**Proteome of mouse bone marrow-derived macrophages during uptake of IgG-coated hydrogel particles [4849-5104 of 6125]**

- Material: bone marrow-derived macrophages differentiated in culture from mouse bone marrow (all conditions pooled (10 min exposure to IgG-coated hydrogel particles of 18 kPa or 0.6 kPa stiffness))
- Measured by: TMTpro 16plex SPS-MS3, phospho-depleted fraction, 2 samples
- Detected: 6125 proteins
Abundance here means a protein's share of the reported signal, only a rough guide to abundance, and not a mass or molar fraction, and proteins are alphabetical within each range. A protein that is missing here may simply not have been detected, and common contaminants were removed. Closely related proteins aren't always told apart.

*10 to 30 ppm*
symbol	protein
1810009N02Rik	Uncharacterized protein
2900026A02Rik	RIKEN cDNA 2900026A02 gene
4632419I22Rik	4632419I22Rik protein
A0A068EVR8	Env
Aar2	Protein AAR2 homolog
Abhd17b	Alpha/beta hydrolase domain-containing protein 17B
Abl1	Tyrosine-protein kinase ABL1
Acad11	Acyl-CoA dehydrogenase family member 11
Adi1	Acireductone dioxygenase
Aes	Aes protein
Aff4	AF4/FMR2 family member 4
Afg1l	AFG1-like ATPase
Agpat3	1-acyl-sn-glycerol-3-phosphate acyltransferase gamma
AI467606	Transmembrane protein C16orf54 homolog
Ak6	Adenylate kinase isoenzyme 6
Alkbh6	Probable RNA/DNA demethylase ALKBH6
Amfr	Uncharacterized protein
Ap1s1	AP-1 complex subunit sigma-1A
Ap5m1	AP-5 complex subunit mu-1
Apoo	MICOS complex subunit Mic26
Arfrp1	ADP-ribosylation factor-related protein 1
Arhgap11a	Rho GTPase-activating protein 11A
Armh3	Armadillo-like helical domain-containing protein 3
Arpin	Arpin
Arrdc1	Arrestin domain-containing protein 1
Atg16l2	Protein Atg16l2
Atp13a3	Polyamine-transporting ATPase 13A3
Atp6v0c	V-type proton ATPase proteolipid subunit
Atxn3	Ataxin-3
AU040320	Expressed sequence AU040320
Avl9	Late secretory pathway protein AVL9 homolog
AW551984	AW551984 protein
Bach1	Uncharacterized protein
Bcar3	Breast cancer anti-estrogen resistance protein 3 homolog
Brdt	Bromodomain testis-specific protein
Brms1	
Bst1	ADP-ribosyl cyclase/cyclic ADP-ribose hydrolase 2
Btd	Biotinidase
Bud23	18S rRNA (guanine-N(7))-methyltransferase
C130039O16Rik	ELM2 and Myb/SANT-like domain-containing 1
C1qa	C1q domain-containing protein
C5ar1	C5a anaphylatoxin chemotactic receptor 1
Cactin	Splicing factor Cactin
Camsap2	Camsap1l1 protein
Ccdc167	Coiled-coil domain-containing protein 167
Ccnh	Cyclin-H
Cd200r4	Cell surface glycoprotein CD200 receptor 4
Cd244	Natural killer cell receptor 2B4
Cdk2ap1	Cyclin-dependent kinase 2-associated protein 1
Cdkn2c	Cyclin-dependent kinase 4 inhibitor C
Ceacam1	Cell adhesion molecule CEACAM1
Cep110	Cep110 protein
Cep76	Centrosomal protein of 76 kDa
Cgnl1	Cingulin-like protein 1
Chp1	Calcineurin B homologous protein 1
Clec2d	C-type lectin domain family 2 member D
Cln8	TLC domain-containing protein
Col1a2	Fibrillar collagen NC1 domain-containing protein
Cops7b	PCI domain-containing protein
Coq3	Ubiquinone biosynthesis O-methyltransferase, mitochondrial
Cpped1	Serine/threonine-protein phosphatase CPPED1
Creb5	Cyclic AMP-responsive element-binding protein 5
Crtap	Cartilage-associated protein
Ctdnep1	CTD nuclear envelope phosphatase 1
Ctif	CBP80/20-dependent translation initiation factor
Dcaf5	WD_REPEATS_REGION domain-containing protein
Dcp1b	DCP1 decapping enzyme homolog b (S. cerevisiae)
Dcun1d5	DCN1-like protein 5
Dhodh	DHO_dh domain-containing protein
Dhrs3	Short-chain dehydrogenase/reductase 3
Dhrsx	Polyprenol dehydrogenase
Dis3l	DIS3-like exonuclease 1
Dnajb14	DnaJ homolog subfamily B member 14
Dnajb9	DnaJ homolog subfamily B member 9
Dpagt1	UDP-N-acetylglucosamine--dolichyl-phosphate N-acetylglucosaminephosphotransferase
Dym	Dymeclin
Edem3	alpha-1,2-Mannosidase
Eef2kmt	Protein-lysine N-methyltransferase EEF2KMT
Ei24	Etoposide induced 2.4 mRNA
Epc2	E_Pc_C domain-containing protein
Epha2	Ephrin type-A receptor 2
Erg28	Ergosterol biosynthetic protein 28 homolog
Etnk1	Ethanolamine kinase 1
Fam32a	Protein FAM32A
Fam54a	Mitochondrial fission regulator
Fbh1	F-box DNA helicase 1
Fbxo3	F-box only protein 3
Fgfr1op	LisH domain-containing protein
Filip1l	Filamin A-interacting protein 1-like
Fkbpl	FK506-binding protein-like
Fut11	GDP-fucose protein O-fucosyltransferase 4
Galnt3	Polypeptide N-acetylgalactosaminyltransferase 3
Gen1	Flap endonuclease GEN homolog 1
Ggct	Gamma-glutamylcyclotransferase
Ghitm	Growth hormone-inducible transmembrane protein
Golph3l	Golgi phosphoprotein 3-like
H2-Aa	H-2 class II histocompatibility antigen, A-B alpha chain
Hddc2	5'-deoxynucleotidase HDDC2
Hikeshi	Protein Hikeshi
Hprt	Hypoxanthine guanine phosphoribosyl transferase
Hspa1l	Heat shock protein Hsc70t
Htra1	Serine protease HTRA1
Idua	Uncharacterized protein
Ifitm2	Interferon-induced transmembrane protein 2
Imp4	U3 small nucleolar ribonucleoprotein protein IMP4
Impact	Protein IMPACT
Inpp4b	Type II inositol 3,4-bisphosphate 4-phosphatase
Ints6	Integrator complex subunit 6
Irf8	IRF-3 domain-containing protein
Iws1	Protein IWS1 homolog
Kank2	KN motif and ankyrin repeat domain-containing protein 2
Katnal1	Katanin p60 ATPase-containing subunit A-like 1
Kdsr	3-ketodihydrosphingosine reductase
Kif22	Kinesin-like protein KIF22
Kifbp	KIF-binding protein
Kin	DNA/RNA-binding protein KIN17
Klc2	Kinesin light chain 2
Klhl9	BTB domain-containing protein
Kyat3	Kynurenine--oxoglutarate transaminase 3
Leng8	Leukocyte receptor cluster member 8 homolog
Lmbrd2	G-protein coupled receptor-associated protein LMBRD2
Lmf1	Lipase maturation factor 1
LOC100038947	SIRP beta 1 cell surface protein
Lztr1	Leucine-zipper-like transcriptional regulator 1
Man1a1	Mannosyl-oligosaccharide 1,2-alpha-mannosidase IA
Map2k5	Dual specificity mitogen-activated protein kinase kinase 5
Map3k5	Mitogen-activated protein kinase kinase kinase 5
Map4k1	Mitogen-activated protein kinase kinase kinase kinase 1
Map4k3	Mitogen-activated protein kinase kinase kinase kinase 3
Mars2	Methionine-tRNA synthetase 2 (Mitochondrial)
Mcrip1	Mapk-regulated corepressor-interacting protein 1
Med29	Mediator of RNA polymerase II transcription subunit 29
Med6	Mediator of RNA polymerase II transcription subunit 6
Med7	Mediator of RNA polymerase II transcription subunit 7
Mkrn2	E3 ubiquitin-protein ligase makorin-2
Mnat1	CDK-activating kinase assembly factor MAT1
Mphosph8	M-phase phosphoprotein 8
Mrpl27	Large ribosomal subunit protein bL27m
Mrpl38	Large ribosomal subunit protein mL38
Mrpl44	Large ribosomal subunit protein mL44
Mrpl50	Large ribosomal subunit protein mL50
Mrps18c	Small ribosomal subunit protein bS18m
Mrps30	Large ribosomal subunit protein mL65
Ms4a4c	Membrane-spanning 4-domains, subfamily A, member 4C
mt-Nd6	NADH5_C domain-containing protein
Mtmr12	Myotubularin-related protein 12
Mtmr14	Phosphatidylinositol-3,5-bisphosphate 3-phosphatase MTMR14
Mybl2	Myb-related protein B
Nbn	Nibrin
ND4	NADH-ubiquinone oxidoreductase chain 4
Ndc80	Kinetochore protein NDC80 homolog
Ndst2	Bifunctional heparan sulfate N-deacetylase/N-sulfotransferase 2
Ndufa3	NADH dehydrogenase [ubiquinone] 1 alpha subcomplex subunit 3
Ndufb7	NADH dehydrogenase [ubiquinone] 1 beta subcomplex subunit 7
Nfkbib	Nfkbib protein
Nr2c2ap	Nuclear receptor 2C2-associated protein
Obi1	ORC ubiquitin ligase 1
Orc2	Origin recognition complex, subunit 2-like (S. cerevisiae)
Orc3	Origin recognition complex subunit 3
Otud5	OTU domain-containing protein 5
P2rx7	P2X purinoceptor
Pafah1b2	Platelet-activating factor acetylhydrolase IB subunit alpha2
Pank2	Pantothenate kinase 2, mitochondrial
Pfkfb2	6-phosphofructo-2-kinase/fructose-2,6-bisphosphatase 2
Pgpep1	Pyroglutamyl-peptidase 1
Phf10	PHD finger protein 10
Phf11	PHD finger protein 11
Phospho2	Pyridoxal phosphate phosphatase PHOSPHO2
Pi4k2b	Phosphatidylinositol 4-kinase type 2-beta
Pigu	Phosphatidylinositol glycan anchor biosynthesis class U protein
Pitpnc1	Cytoplasmic phosphatidylinositol transfer protein 1
Pla2g7	Platelet-activating factor acetylhydrolase
Pld2	Phospholipase
Plekhm3	Pleckstrin homology domain-containing family M member 3
Plscr1	Phospholipid scramblase
Plxdc1	Plexin domain-containing protein 1
Polr2i	DNA-directed RNA polymerase II subunit RPB9
Polr2j	DNA-directed RNA polymerase II subunit RPB11
Polr3b	DNA-directed RNA polymerase III subunit RPC2
Ppp1r11	E3 ubiquitin-protein ligase PPP1R11
Prr14	Proline-rich protein 14
Psd3	PH and SEC7 domain-containing protein 3
Ptafr	Platelet-activating factor receptor
Pter	Phosphotriesterase-related protein
Pts	6-pyruvoyl tetrahydrobiopterin synthase
Pwp2	Periodic tryptophan protein 2 homolog
Rabggtb	Geranylgeranyl transferase type-2 subunit beta
Rad9a	Cell cycle checkpoint control protein RAD9A
Rbm42	RNA-binding protein 42
Rcan3	Calcipressin-3
Reps2	RalBP1-associated Eps domain-containing protein 2
Retreg3	Reticulophagy regulator 3
Ripor1	Rho family-interacting cell polarization regulator 1
Rit1	Uncharacterized protein
Rnase4	Ribonuclease 4
Rnaseh2c	Ribonuclease H2 subunit C
Rnf41	E3 ubiquitin-protein ligase NRDP1
Rreb1	Ras-responsive element-binding protein 1
Rrp9	U3 small nucleolar RNA-interacting protein 2
Rusc2	AP-4 complex accessory subunit RUSC2
Saal1	Synoviocyte proliferation-associated in collagen-induced arthritis 1
Samd4b	Protein Smaug homolog 2
Samsn1	SAM domain-containing protein SAMSN-1
Sass6	Uncharacterized protein
Sde2	Splicing regulator SDE2
Secisbp2	Selenocysteine insertion sequence-binding protein 2
Selenoh	Selenoprotein H
Setd7	Histone-lysine N-methyltransferase SETD7
Shprh	E3 ubiquitin-protein ligase SHPRH
Sidt2	SID1 transmembrane family member 2
Skp1	S-phase kinase-associated protein 1
Slc15a4	Solute carrier family 15 member 4
Slc30a5	Zinc transporter 5
Slc39a6	Zinc transporter ZIP6
Spin1	Uncharacterized protein
Spryd4	SPRY domain-containing protein 4
Ssh2	Protein phosphatase Slingshot homolog 2
St3gal5	Lactosylceramide alpha-2,3-sialyltransferase
Stard3nl	STARD3 N-terminal-like protein
Stau2	Double-stranded RNA-binding protein Staufen homolog 2
Stx2	Syntaxin-2
Sumf2	Inactive C-alpha-formylglycine-generating enzyme 2
Syngr1	Synaptogyrin 1, isoform CRA_a
Taf5l	WD_REPEATS_REGION domain-containing protein
Tars3	Threonine--tRNA ligase 2, cytoplasmic
Tbc1d10a	TBC1 domain family member 10A
Tdrd3	Tudor domain-containing protein 3
Timm23	Mitochondrial import inner membrane translocase subunit Tim23
Timm9	Mitochondrial import inner membrane translocase subunit Tim9
Tmem115	Transmembrane protein 115
Tmem62	Transmembrane protein 62
Toe1	Target of EGR1 protein 1
Tprg1l	Tumor protein p63-regulated gene 1-like protein
Tpst2	Protein-tyrosine sulfotransferase
Traf2	TNF receptor-associated factor 2
Trim24	Uncharacterized protein
Trim65	E3 ubiquitin-protein ligase TRIM65
Trmt1	tRNA (guanine(26)-N(2))-dimethyltransferase
Trpm7	Transient receptor potential cation channel, subfamily M, member 7
Tsc22d4	Uncharacterized protein
Tspan4	Tetraspanin-4
Tsr2	Pre-rRNA-processing protein TSR2 homolog
Tyw1	S-adenosyl-L-methionine-dependent tRNA 4-demethylwyosine synthase TYW1
Ube2a	Ubiquitin-conjugating enzyme E2 A
Ube2b	Ubiquitin-conjugating enzyme E2 B
Ubn2	Ubinuclein-2
Unk	RING finger protein unkempt homolog
Uros	Uroporphyrinogen III synthase, isoform CRA_a
Use1	Vesicle transport protein USE1
Utp6	U3 small nucleolar RNA-associated protein 6 homolog
Vmp1	Vacuole membrane protein 1
Wipi2	WD repeat domain phosphoinositide-interacting protein 2
Xylt2	Uncharacterized protein
Zcchc2	Zinc finger CCHC domain-containing protein 2
Zfp97	DNA-binding protein
Zng1	Zinc-regulated GTPase metalloprotein activator 1